Title: Serum proteome of hospitalised COVID-19 patients compared with SARS-CoV-2-negative healthy adults (1 to 251 of 503)

Serum was drawn from adults hospitalised with acute COVID-19 in Stockholm in spring 2020, and from healthy people who tested negative for SARS-CoV-2 by both PCR and antibody testing. Before analysis, the 14 most abundant serum proteins were removed by immunodepletion so that scarcer proteins could be seen. Among these are albumin, immunoglobulins, alpha-1-acid glycoprotein and haptoglobin. Peptides were labelled with isobaric tags and fractionated by isoelectric focusing before LC-MS/MS.

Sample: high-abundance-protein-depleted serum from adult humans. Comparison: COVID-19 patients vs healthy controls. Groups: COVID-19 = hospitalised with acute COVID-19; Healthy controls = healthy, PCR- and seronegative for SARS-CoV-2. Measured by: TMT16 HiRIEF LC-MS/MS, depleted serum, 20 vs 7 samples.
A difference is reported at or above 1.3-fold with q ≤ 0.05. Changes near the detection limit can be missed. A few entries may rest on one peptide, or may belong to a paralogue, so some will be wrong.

Of 1868 proteins compared, 227 were higher and 276 lower in “COVID-19” than in “Healthy controls”.

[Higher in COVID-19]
ISG15 ubiquitin like modifier (ISG15); 3.5-fold, 20/20 agree
C-reactive protein (CRP); 2.3-fold, 20/20 agree
interleukin enhancer binding factor 2 (ILF2); 2.2-fold, 20/20 agree
kinesin family member 2A (KIF2A); 2.2-fold, 19/20 agree
MX dynamin like GTPase 1 (MX1); 2.2-fold, 19/20 agree
Pulmonary surfactant-associated protein B (SFTPB); 2.1-fold, 19/20 agree
Immunoglobulin kappa variable 1D-39 (IGKV1D-39); 2.1-fold, 16/20 agree
N-acetylneuraminate lyase (NPL); 2-fold, 20/20 agree
calcium binding protein 39 like (CAB39L); 2-fold, 9/10 agree
Fc fragment of IgG receptor IIIa (FCGR3A); 2-fold, 20/20 agree
1-phosphatidylinositol 3-phosphate 5-kinase (PIKFYVE); 2-fold, 10/10 agree
Small ubiquitin-related modifier 2 (SUMO2); 2-fold, 10/10 agree
ADP ribosylation factor 4 (ARF4); 1.9-fold, 19/20 agree
Lipopolysaccharide-binding protein (LBP); 1.9-fold, 20/20 agree
H2A.J histone (H2AJ); 1.9-fold, 20/20 agree
Histone H2B type 1-J (H2BC11); 1.9-fold, 10/10 agree
Ras-related protein Rab-27B (RAB27B); 1.9-fold, 17/20 agree
Alpha-1-acid glycoprotein 2 (ORM2); 1.8-fold, 20/20 agree
Proteasome subunit alpha type-2 (PSMA2); 1.8-fold, 19/20 agree
Proteasome subunit alpha type-7 (PSMA7); 1.8-fold, 20/20 agree
protein phosphatase 1 regulatory inhibitor subunit 14A (PPP1R14A); 1.8-fold, 18/20 agree
heterogeneous nuclear ribonucleoprotein C (HNRNPC); 1.8-fold, 20/20 agree
Translin-associated protein X (TSNAX); 1.8-fold, 10/10 agree
chymotrypsin like elastase 3B (CELA3B); 1.8-fold, 10/10 agree
Gamma-parvin (PARVG); 1.8-fold, 10/10 agree
Plastin-1 (PLS1); 1.8-fold, 10/10 agree
Aldehyde oxidase (AOX1); 1.8-fold, 10/10 agree
Ubiquitin/ISG15-conjugating enzyme E2 L6 (UBE2L6); 1.7-fold, 20/20 agree
eukaryotic translation initiation factor 3 subunit G (EIF3G); 1.7-fold, 20/20 agree
Alpha-1-acid glycoprotein 1 (ORM1); 1.7-fold, 20/20 agree
Protein S100-A8 (S100A8); 1.7-fold, 20/20 agree
Prostaglandin E synthase 3 (PTGES3); 1.7-fold, 10/10 agree
Cytosolic non-specific dipeptidase (CNDP2); 1.7-fold, 20/20 agree
Golgi membrane protein 1 (GOLM1); 1.7-fold, 20/20 agree
membrane palmitoylated protein 1 (MPP1); 1.7-fold, 10/10 agree
HLA class II histocompatibility antigen, DQ alpha 1 chain (HLA-DQA1); 1.7-fold, 9/10 agree
Methionine adenosyltransferase 2 subunit beta (MAT2B); 1.7-fold, 10/10 agree
Leukocyte immunoglobulin-like receptor subfamily A member 3 (LILRA3); 1.7-fold, 19/20 agree
UV excision repair protein RAD23 homolog B (RAD23B); 1.7-fold, 20/20 agree
Cytosol aminopeptidase (LAP3); 1.7-fold, 18/20 agree
Acidic leucine-rich nuclear phosphoprotein 32 family member B (ANP32B); 1.7-fold, 10/10 agree
macroH2A.1 histone (MACROH2A1); 1.7-fold, 19/20 agree
Vesicle-trafficking protein SEC22b (SEC22B); 1.7-fold, 9/10 agree
Torsin-1B (TOR1B); 1.7-fold, 20/20 agree
myosin IF (MYO1F); 1.7-fold, 10/10 agree
Histone H4 (H4C1); 1.6-fold, 20/20 agree
Microtubule-associated protein RP/EB family member 2 (MAPRE2); 1.6-fold, 17/20 agree
Alpha-1-antitrypsin (SERPINA1); 1.6-fold, 20/20 agree
phospholipase A1 member A (PLA1A); 1.6-fold, 10/10 agree
Proteasome activator complex subunit 1 (PSME1); 1.6-fold, 20/20 agree
Alpha-1-antichymotrypsin (SERPINA3); 1.6-fold, 20/20 agree
Proteasome subunit beta type-10 (PSMB10); 1.6-fold, 20/20 agree
Thioredoxin (TXN); 1.6-fold, 20/20 agree
Histone H3.1 (H3C1); 1.6-fold, 10/10 agree
Cystathionine beta-synthase (CBS); 1.6-fold, 10/10 agree
GABA type A receptor associated protein like 2 (GABARAPL2); 1.6-fold, 9/10 agree
Immunoglobulin heavy variable 1-24 (IGHV1-24); 1.6-fold, 17/20 agree
Haptoglobin (HP); 1.6-fold, 20/20 agree
14-3-3 protein eta (YWHAH); 1.6-fold, 20/20 agree
Pentraxin-related protein PTX3 (PTX3); 1.6-fold, 20/20 agree
proteasome 20S subunit alpha 4 (PSMA4); 1.6-fold, 20/20 agree
calpain small subunit 1 (CAPNS1); 1.6-fold, 10/10 agree
Histone H3.2 (H3C15); 1.6-fold, 10/10 agree
Cadherin-related family member 2 (CDHR2); 1.6-fold, 18/20 agree
Proteasome subunit beta type-3 (PSMB3); 1.6-fold, 19/20 agree
Proteasome activator complex subunit 2 (PSME2); 1.6-fold, 19/20 agree
Myosin-7 (MYH7); 1.6-fold, 20/20 agree
Neutrophil collagenase (MMP8); 1.5-fold, 17/20 agree
UMP-CMP kinase (CMPK1); 1.5-fold, 20/20 agree
sorting nexin 6 (SNX6); 1.5-fold, 19/20 agree
fumarate hydratase (FH); 1.5-fold, 18/20 agree
heterogeneous nuclear ribonucleoprotein A2/B1 (HNRNPA2B1); 1.5-fold, 18/20 agree
Guanylate-binding protein 2 (GBP2); 1.5-fold, 10/10 agree
Complement component C9 (C9); 1.5-fold, 20/20 agree
Myristoylated alanine-rich C-kinase substrate (MARCKS); 1.5-fold, 20/20 agree
prenylcysteine oxidase 1 like (PCYOX1L); 1.5-fold, 10/10 agree
Leucine-rich alpha-2-glycoprotein (LRG1); 1.5-fold, 20/20 agree
aspartyl aminopeptidase (DNPEP); 1.5-fold, 19/20 agree
Ferritin light chain (FTL); 1.5-fold, 18/20 agree
Hexokinase-3 (HK3); 1.5-fold, 20/20 agree
14-3-3 protein epsilon (YWHAE); 1.5-fold, 20/20 agree
syndecan 1 (SDC1); 1.5-fold, 20/20 agree
Large ribosomal subunit protein uL1 (RPL10A); 1.5-fold, 9/10 agree
Galectin-3-binding protein (LGALS3BP); 1.5-fold, 20/20 agree
Neurabin-2 (PPP1R9B); 1.5-fold, 10/10 agree
Protein S100-A9 (S100A9); 1.5-fold, 20/20 agree
acetyl-CoA acyltransferase 1 (ACAA1); 1.5-fold, 18/20 agree
Tryptophan--tRNA ligase, cytoplasmic (WARS1); 1.5-fold, 20/20 agree
Lamin-B1 (LMNB1); 1.5-fold, 20/20 agree
Proteasome subunit alpha type-5 (PSMA5); 1.5-fold, 20/20 agree
S-methylmethionine--homocysteine S-methyltransferase BHMT2 (BHMT2); 1.5-fold, 10/10 agree
Complement factor H-related protein 3 (CFHR3); 1.5-fold, 18/20 agree
14-3-3 protein gamma (YWHAG); 1.5-fold, 20/20 agree
Asialoglycoprotein receptor 2 (ASGR2); 1.5-fold, 20/20 agree
Apoptosis-associated speck-like protein containing a CARD (PYCARD); 1.5-fold, 19/20 agree
thymidine phosphorylase (TYMP); 1.5-fold, 20/20 agree
Fructose-1,6-bisphosphatase 1 (FBP1); 1.5-fold, 19/20 agree
secretion associated Ras related GTPase 1B (SAR1B); 1.5-fold, 20/20 agree
C4b-binding protein beta chain (C4BPB); 1.5-fold, 20/20 agree
Serine/threonine-protein phosphatase CPPED1 (CPPED1); 1.5-fold, 20/20 agree
L-lactate dehydrogenase A-like 6B (LDHAL6B); 1.5-fold, 10/10 agree
ADP-ribosylation factor 3 (ARF3); 1.5-fold, 19/20 agree
Costars family protein ABRACL (ABRACL); 1.5-fold, 20/20 agree
D-dopachrome decarboxylase (DDT); 1.5-fold, 17/20 agree
Fibrinogen-like protein 1 (FGL1); 1.5-fold, 17/20 agree
major vault protein (MVP); 1.5-fold, 10/10 agree
LDL receptor related protein 8 (LRP8); 1.5-fold, 10/10 agree
Ras-related protein Rab-11B (RAB11B); 1.5-fold, 19/20 agree
Plastin-2 (LCP1); 1.5-fold, 20/20 agree
nexilin F-actin binding protein (NEXN); 1.5-fold, 17/20 agree
Hypoxanthine-guanine phosphoribosyltransferase (HPRT1); 1.5-fold, 19/20 agree
Adenylate kinase 2, mitochondrial (AK2); 1.5-fold, 19/20 agree
antioxidant 1 copper chaperone (ATOX1); 1.5-fold, 10/10 agree
Betaine--homocysteine S-methyltransferase 1 (BHMT); 1.5-fold, 17/20 agree
V-set and immunoglobulin domain containing 4 (VSIG4); 1.5-fold, 20/20 agree
GMP reductase 1 (GMPR); 1.5-fold, 17/20 agree
Vasodilator-stimulated phosphoprotein (VASP); 1.5-fold, 18/20 agree
eukaryotic translation initiation factor 2 alpha kinase 2 (EIF2AK2); 1.5-fold, 10/10 agree
Leukotriene A-4 hydrolase (LTA4H); 1.4-fold, 19/20 agree
Galectin-related protein (LGALSL); 1.4-fold, 19/20 agree
glutathione S-transferase omega 1 (GSTO1); 1.4-fold, 18/20 agree
BH3-interacting domain death agonist (BID); 1.4-fold, 19/20 agree
Small ribosomal subunit protein eS12 (RPS12); 1.4-fold, 10/10 agree
Myeloid cell nuclear differentiation antigen (MNDA); 1.4-fold, 19/20 agree
Transaldolase (TALDO1); 1.4-fold, 20/20 agree

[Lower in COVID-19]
leucine rich repeats and immunoglobulin like domains 3 (LRIG3); 6.4-fold, 10/10 agree
Sonic hedgehog protein (SHH); 3.4-fold, 20/20 agree
proprotein convertase subtilisin/kexin type 9 (PCSK9); 3.3-fold, 20/20 agree
fibronectin 1 (FN1); 3.2-fold, 20/20 agree
hemoglobin subunit alpha 1 (HBA1); 3.1-fold, 10/10 agree
bactericidal permeability increasing protein (BPI); 2.9-fold, 10/10 agree
component of oligomeric golgi complex 4 (COG4); 2.8-fold, 20/20 agree
Apolipoprotein C-I (APOC1); 2.8-fold, 20/20 agree
albumin (ALB); 2.5-fold, 10/10 agree
Apolipoprotein L3 (APOL3); 2.5-fold, 20/20 agree
serpin family A member 3 (SERPINA3); 2.5-fold, 19/20 agree
Peroxisomal ATPase PEX1 (PEX1); 2.4-fold, 10/10 agree
Hemoglobin subunit gamma-2 (HBG2); 2.3-fold, 20/20 agree
Carbonic anhydrase 6 (CA6); 2.1-fold, 20/20 agree
Collagen triple helix repeat-containing protein 1 (CTHRC1); 2.1-fold, 10/10 agree
Mediator of RNA polymerase II transcription subunit 30 (MED30); 2.1-fold, 10/10 agree
Gastric inhibitory polypeptide (GIP); 2-fold, 10/10 agree
catenin alpha 1 (CTNNA1); 2-fold, 10/10 agree
Asparagine synthetase [glutamine-hydrolyzing] (ASNS); 2-fold, 10/10 agree
DExD-box helicase 21 (DDX21); 2-fold, 10/10 agree
cartilage oligomeric matrix protein (COMP); 2-fold, 20/20 agree
Secretoglobin family 3A member 1 (SCGB3A1); 2-fold, 10/10 agree
Septin-10 (SEPTIN10); 2-fold, 10/10 agree
Gelsolin (GSN); 1.9-fold, 20/20 agree
Cerebellin-4 (CBLN4); 1.9-fold, 20/20 agree
Albumin (ALB); 1.9-fold, 20/20 agree
A-type potassium channel modulatory protein KCNIP2 (KCNIP2); 1.8-fold, 10/10 agree
Complement C1q tumor necrosis factor-related protein 3 (C1QTNF3); 1.8-fold, 20/20 agree
Thrombospondin-4 (THBS4); 1.8-fold, 20/20 agree
Apolipoprotein A-IV (APOA4); 1.8-fold, 20/20 agree
FACT complex subunit SSRP1 (SSRP1); 1.8-fold, 10/10 agree
Annexin A11 (ANXA11); 1.8-fold, 10/10 agree
Cysteine-rich secretory protein 3 (CRISP3); 1.8-fold, 20/20 agree
apurinic/apyrimidinic endodeoxyribonuclease 1 (APEX1); 1.8-fold, 10/10 agree
ribosomal protein L23a (RPL23A); 1.8-fold, 10/10 agree
Phospholipase D1 (PLD1); 1.8-fold, 10/10 agree
Chondroadherin (CHAD); 1.8-fold, 20/20 agree
ATP-dependent RNA helicase A (DHX9); 1.8-fold, 10/10 agree
Peroxisome proliferator-activated receptor gamma coactivator 1-alpha (PPARGC1A); 1.8-fold, 10/10 agree
Mucosal addressin cell adhesion molecule 1 (MADCAM1); 1.8-fold, 20/20 agree
ribophorin I (RPN1); 1.8-fold, 10/10 agree
Immunoglobulin kappa variable 1-17 (IGKV1-17); 1.8-fold, 10/10 agree
Guanine nucleotide-binding protein G(I)/G(S)/G(O) subunit gamma-12 (GNG12); 1.7-fold, 10/10 agree
cartilage acidic protein 1 (CRTAC1); 1.7-fold, 20/20 agree
leukocyte immunoglobulin like receptor A4 (LILRA4); 1.7-fold, 10/10 agree
Tetranectin (CLEC3B); 1.7-fold, 20/20 agree
G3BP stress granule assembly factor 1 (G3BP1); 1.7-fold, 10/10 agree
Peptidyl-prolyl cis-trans isomerase FKBP3 (FKBP3); 1.7-fold, 10/10 agree
Lumican (LUM); 1.7-fold, 20/20 agree
Importin-7 (IPO7); 1.7-fold, 10/10 agree
aldehyde dehydrogenase 1 family member A3 (ALDH1A3); 1.7-fold, 10/10 agree
Insulin-like growth factor 1 (IGF1); 1.7-fold, 20/20 agree
Peptidase inhibitor 16 (PI16); 1.7-fold, 20/20 agree
N-acetyllactosaminide beta-1,6-N-acetylglucosaminyl-transferase (GCNT2); 1.7-fold, 10/10 agree
Keratin, type II cytoskeletal 7 (KRT7); 1.7-fold, 10/10 agree
signal recognition particle 14 (SRP14); 1.7-fold, 10/10 agree
C-type mannose receptor 2 (MRC2); 1.7-fold, 20/20 agree
Histidine-rich glycoprotein (HRG); 1.7-fold, 20/20 agree
Phosphatidylethanolamine-binding protein 4 (PEBP4); 1.7-fold, 19/20 agree
EPH receptor A4 (EPHA4); 1.7-fold, 20/20 agree
Osteomodulin (OMD); 1.7-fold, 19/20 agree
Fibrocystin-L (PKHD1L1); 1.7-fold, 20/20 agree
Neuronal growth regulator 1 (NEGR1); 1.7-fold, 20/20 agree
ribosomal protein S24 (RPS24); 1.6-fold, 10/10 agree
Kallistatin (SERPINA4); 1.6-fold, 20/20 agree
Leucine-rich repeats and immunoglobulin-like domains protein 2 (LRIG2); 1.6-fold, 10/10 agree
Cadherin-13 (CDH13); 1.6-fold, 20/20 agree
retinol binding protein 4 (RBP4); 1.6-fold, 20/20 agree
Small ribosomal subunit protein eS7 (RPS7); 1.6-fold, 10/10 agree
Bone marrow proteoglycan (PRG2); 1.6-fold, 19/20 agree
RuvB like AAA ATPase 1 (RUVBL1); 1.6-fold, 10/10 agree
Elongation factor 1-alpha 2 (EEF1A2); 1.6-fold, 10/10 agree
60 kDa heat shock protein, mitochondrial (HSPD1); 1.6-fold, 10/10 agree
ribosomal protein L13a (RPL13A); 1.6-fold, 10/10 agree
UDP-glucose 6-dehydrogenase (UGDH); 1.6-fold, 10/10 agree
Polypeptide N-acetylgalactosaminyltransferase 5 (GALNT5); 1.6-fold, 10/10 agree
Immunoglobulin superfamily DCC subclass member 4 (IGDCC4); 1.6-fold, 20/20 agree
chromosome 2 open reading frame 88 (C2orf88); 1.6-fold, 10/10 agree
acidic nuclear phosphoprotein 32 family member E (ANP32E); 1.6-fold, 10/10 agree
Alpha-N-acetylglucosaminidase (NAGLU); 1.6-fold, 20/20 agree
Cell surface glycoprotein MUC18 (MCAM); 1.6-fold, 20/20 agree
Fibroblast growth factor-binding protein 2 (FGFBP2); 1.6-fold, 10/10 agree
serine/threonine kinase 10 (STK10); 1.6-fold, 8/10 agree
Cathelicidin antimicrobial peptide (CAMP); 1.6-fold, 19/20 agree
neurotrimin (NTM); 1.6-fold, 20/20 agree
Cartilage intermediate layer protein 2 (CILP2); 1.6-fold, 20/20 agree
kallikrein B1 (KLKB1); 1.6-fold, 20/20 agree
Stromal cell-derived factor 1 (CXCL12); 1.6-fold, 10/10 agree
X-ray repair cross complementing 6 (XRCC6); 1.6-fold, 10/10 agree
Hemicentin-2 (HMCN2); 1.6-fold, 20/20 agree
GMP synthase [glutamine-hydrolyzing] (GMPS); 1.6-fold, 10/10 agree
Anthrax toxin receptor 1 (ANTXR1); 1.5-fold, 20/20 agree
HGF activator (HGFAC); 1.5-fold, 20/20 agree
Serine/threonine-protein phosphatase 6 regulatory subunit 1 (PPP6R1); 1.5-fold, 10/10 agree
complement C3d receptor 2 (CR2); 1.5-fold, 20/20 agree
Cystatin-M (CST6); 1.5-fold, 19/20 agree
Exostosin-like 2 (EXTL2); 1.5-fold, 20/20 agree
Apolipoprotein A-II (APOA2); 1.5-fold, 20/20 agree
Apolipoprotein C-III (APOC3); 1.5-fold, 18/20 agree
Probable non-functional immunoglobulin heavy variable 3-38 (IGHV3-38); 1.5-fold, 9/10 agree
calcium voltage-gated channel auxiliary subunit alpha2delta 1 (CACNA2D1); 1.5-fold, 20/20 agree
sex hormone binding globulin (SHBG); 1.5-fold, 18/20 agree
N-fatty-acyl-amino acid synthase/hydrolase PM20D1 (PM20D1); 1.5-fold, 19/20 agree
Insulin-like growth factor-binding protein 3 (IGFBP3); 1.5-fold, 20/20 agree
Serum paraoxonase/lactonase 3 (PON3); 1.5-fold, 20/20 agree
zinc finger protein 185 with LIM domain (ZNF185); 1.5-fold, 18/20 agree
N-acetylglucosamine-1-phosphodiester alpha-N-acetylglucosaminidase (NAGPA); 1.5-fold, 18/20 agree
Endoglin (ENG); 1.5-fold, 20/20 agree
Ecto-ADP-ribosyltransferase 3 (ART3); 1.5-fold, 20/20 agree
nectin cell adhesion molecule 3 (NECTIN3); 1.5-fold, 10/10 agree
Amphoterin-induced protein 2 (AMIGO2); 1.5-fold, 18/20 agree
Collagen alpha-1(II) chain (COL2A1); 1.5-fold, 9/10 agree
Coagulation factor XIII A chain (F13A1); 1.5-fold, 20/20 agree
Insulin-like growth factor-binding protein 5 (IGFBP5); 1.5-fold, 20/20 agree
Cartilage intermediate layer protein 1 (CILP); 1.5-fold, 10/10 agree
neural cell adhesion molecule 1 (NCAM1); 1.5-fold, 20/20 agree
cadherin 6 (CDH6); 1.5-fold, 20/20 agree
Sushi domain-containing protein 2 (SUSD2); 1.5-fold, 19/20 agree
Neural cell adhesion molecule 1 (NCAM1); 1.5-fold, 20/20 agree
Torsin-2A (TOR2A); 1.5-fold, 10/10 agree
nectin cell adhesion molecule 2 (NECTIN2); 1.5-fold, 10/10 agree
Trans-Golgi network integral membrane protein 2 (TGOLN2); 1.5-fold, 20/20 agree
Sulfhydryl oxidase 2 (QSOX2); 1.5-fold, 20/20 agree
Prolyl endopeptidase FAP (FAP); 1.5-fold, 20/20 agree
Integrin beta-6 (ITGB6); 1.5-fold, 10/10 agree
Attractin (ATRN); 1.5-fold, 20/20 agree

Patients show higher interferon-induced proteins (ISG15, MX1), acute-phase proteins (CRP, LBP, LRG1), proteasome subunits (PSMA2, PSMA7, PSMB10) and lung surfactant protein B, while fibronectin, gelsolin, plasma kallikrein, PCSK9 and APOC1 are lower. Albumin, alpha-1-acid glycoprotein and immunoglobulin light chains are depletion targets, so their residual levels partly reflect how efficient the depletion was. Lower haemoglobin chains in patients may reflect differences in haemolysis during clotting rather than disease.